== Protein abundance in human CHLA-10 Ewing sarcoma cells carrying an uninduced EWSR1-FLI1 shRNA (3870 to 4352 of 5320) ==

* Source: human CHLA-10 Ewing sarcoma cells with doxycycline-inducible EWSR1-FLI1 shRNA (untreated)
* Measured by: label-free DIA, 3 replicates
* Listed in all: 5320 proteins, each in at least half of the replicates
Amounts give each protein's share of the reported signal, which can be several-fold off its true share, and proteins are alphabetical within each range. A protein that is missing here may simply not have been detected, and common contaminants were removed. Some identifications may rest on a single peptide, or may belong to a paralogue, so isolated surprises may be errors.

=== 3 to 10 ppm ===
* AATF
* ABCB10
* ABCC9
* ABI2
* ACOT8
* ACSF3
* ACTB
* ACTL6B
* AGO1
* AKAP1
* AKT1S1
* ALAD
* ALG6
* ALKAL2
* ALKBH5
* ANAPC5
* ANLN
* APC
* APIP
* ARFGAP3
* ARG1
* ARHGEF11
* ARHGEF17
* ARHGEF18
* ARHGEF25
* ARL2BP
* ARPIN
* ARRB2
* ASCC1
* ASCC2
* ASH1L
* ATP11A
* ATR
* AUP1
* AZGP1
* BABAM2
* BAG2
* BAIAP2
* BBS1
* BCL2
* BCL9
* BCR
* BET1
* BNIP1
* BRAP
* BRCC3
* BRD1
* C11orf68
* C17orf75
* CAMK4
* CAMLG
* CAND2
* CASTOR2
* CCDC158
* CCDC43
* CCDC51
* CCNB1
* CCNL1
* CCNT1
* CD101
* CD2AP
* CD320
* CD47
* CD99L2
* CDC123
* CDC42EP1
* CDK12
* CEMIP2
* CFAP298
* CHD2
* CHEK2
* CHID1
* CHMP1B
* CHMP3
* CHMP6
* CHP1
* CHRAC1
* CLP1
* CMPK2
* CNKSR2
* CNOT4
* CNTRL
* COG3
* COMMD8
* COQ8B
* COX7A2L
* CPNE4
* CSNK1D
* CTCF
* CTDSPL2
* CUSTOS
* CWC15
* CWF19L2
* CXADR
* CYFIP2
* DAB2IP
* DBI
* DCAKD
* DCBLD2
* DCP1A
* DDX10
* DDX49
* DDX51
* DDX52
* DHRS7
* DHTKD1
* DIAPH2
* DMAC1
* DMAP1
* DMBT1
* DNAJC19
* DNAJC5
* DNMBP
* DPAGT1
* DPCD
* DPH5
* DPY30
* DSG2
* DVL2
* ECD
* EDEM3
* EGLN1
* EHD3
* EHMT1
* EIF4ENIF1
* ELAVL3
* ELMO1
* ELOVL1
* EMC10
* EMC7
* EMC8
* ENDOG
* EPHA4
* ERCC2
* ERO1A
* ETHE1
* EZH2
* FADD
* FAM114A2
* FAM133B
* FBLN1
* FBXO3
* FBXO7
* FDXR
* FGD1
* FGD4
* FKBP7
* FOXP1
* FRMPD3
* FUCA1
* FUNDC2
* FYCO1
* FZD1
* GGA1
* GHITM
* GLTP
* GNAZ
* GOLGA7
* GOLPH3
* GOSR2
* GPALPP1
* GPAM
* GPATCH11
* GPN1
* H6PD
* HAX1
* HDAC7
* HECW2
* HERC2
* HIKESHI
* HKDC1
* HMGN4
* HOXD13
* HS2ST1
* HSF1
* HVCN1
* IKBKG
* INSR
* INTS11
* IQGAP3
* IQSEC1
* ISCA1
* ISLR
* ISOC1
* ITGA5
* ITPRID2
* JAGN1
* JPH1
* KBTBD11
* KCMF1
* KCTD12
* KDM3A
* KDM6A
* KLB
* KMT2B
* KPTN
* KTI12
* LARP4B
* LENG8
* LEO1
* LIPA
* LMF2
* LNPEP
* LPCAT3
* LRRC1
* LSM1
* LSM3
* LSR
* MACO1
* MADD
* MAEA
* MAIP1
* MANBA
* MAP2
* MAP2K3
* MAPRE2
* MARF1
* MARS2
* MBLAC2
* MCAT
* MCRS1
* MEIS1
* MEN1
* METTL14
* MOB3A
* MORC4
* MORF4L2
* MRPL30
* MRPL35
* MRPL53
* MRPS12
* MRPS24
* MRPS33
* MSH3
* MT-ATP8
* MT-ND2
* MTM1
* MTMR2
* MTRES1
* MTSS2
* MVD
* MYCBP
* MYH6
* MYLK
* MYO10
* NAA20
* NAA30
* NAA35
* NAAA
* NAB2
* NAGA
* NAT14
* NCALD
* NDRG1
* NDUFB1
* NDUFC2
* NFYB
* NHSL3
* NKAP
* NKX2-1
* NOL7
* NOP9
* NOTCH2
* NRF1
* NSD2
* NSUN4
* NUDCD2
* NUDT19
* NUMB
* ODR4
* OFD1
* OPA3
* ORC5
* OSBPL10
* OSBPL11
* OSBPL3
* OTUD7B
* OTULIN
* OXSM
* P3H2
* PAAF1
* PALM
* PAPSS2
* PARG
* PARP4
* PAXIP1
* PBX2
* PBX3
* PCCB
* PCF11
* PCOLCE2
* PDCD2L
* PDE4DIP
* PDK4
* PHACTR4
* PHF12
* PHF3
* PHLDB1
* PIEZO1
* PIGK
* PIGS
* PIK3CD
* PIP4K2A
* PITPNM1
* PLEKHA2
* PNMA2
* POGK
* POLR3D
* POLR3F
* PPFIA3
* PPP1R11
* PRC1
* PRKCA
* PRMT3
* PRORP
* PROS1
* PRSS8
* PSME3IP1
* PTDSS2
* PTGR2
* PTGS1
* PTPRA
* PTPRB
* PTRHD1
* PXDN
* PYCR1
* PYGM
* QRSL1
* RAB3A
* RAB3D
* RAB4B
* RAB8B
* RABAC1
* RABEPK
* RABGEF1
* RABL3
* RALB
* RALGAPA2
* RAP2C
* RBBP9
* RBX1
* RDH14
* RECK
* RENBP
* REXO2
* RGS10
* RGS3
* RHOBTB3
* RILPL1
* RIMOC1
* RMND1
* RNASET2
* RNF114
* ROMO1
* RPL36A
* RPP25
* RPS19BP1
* RPUSD2
* RRM2B
* RSBN1
* RTN4IP1
* RXRB
* S100A11
* SAMD11
* SCAI
* SCAMP1
* SCLY
* SETMAR
* SH3BP1
* SH3GLB2
* SHPK
* SIRT1
* SLC12A9
* SLC29A1
* SLC30A1
* SLC30A9
* SLC35B2
* SLC38A7
* SLC39A7
* SLC4A1
* SMAP1
* SMAP2
* SMG8
* SMYD3
* SMYD5
* SNAPIN
* SNIP1
* SNX17
* SP140L
* SPAG7
* SPOUT1
* SPP2
* SPR
* SPTLC2
* SQSTM1
* STIM1
* STING1
* STK11IP
* STK24
* STUB1
* STX10
* STX18
* STX5
* SULF2
* SULT2B1
* SUMO2
* SUPT4H1
* SUZ12
* SYNGR1
* SYNPO
* SYP
* TACC2
* TACC3
* TBC1D8B
* TDRD3
* TELO2
* TENT4B
* TGOLN2
* TGS1
* THOC7
* TIMM21
* TIMM22
* TIMP3
* TJAP1
* TLE5
* TMA16
* TMEM167A
* TMEM176B
* TMEM209
* TMEM230
* TMEM41B
* TMEM63B
* TMEM87A
* TMEM9
* TMLHE
* TNIP2
* TOR1B
* TOX4
* TPMT
* TPPP3
* TPX2
* TRABD
* TRAPPC5
* TRAPPC8
* TRERF1
* TRIM23
* TRMT61A
* TSPAN6
* TTF2
* TTK
* TTL
* UBA52
* UBAC1
* UIMC1
* UQCC1
* URM1
* UTP15
* UTP18
* UTP25
* UXT
* VAMP4
* VIPAS39
* VPS25
* VPS33A
* WASF1
* WBP2
* WDR13
* WDR37
* WDR6
* WDR75
* WDR81
* WIPF2
* XXYLT1
* YAP1
* YEATS4
* YIF1B
* ZCCHC17
* ZCRB1
* ZKSCAN1
* ZNF385A
* ZNF598
* ZNF706
* ZWILCH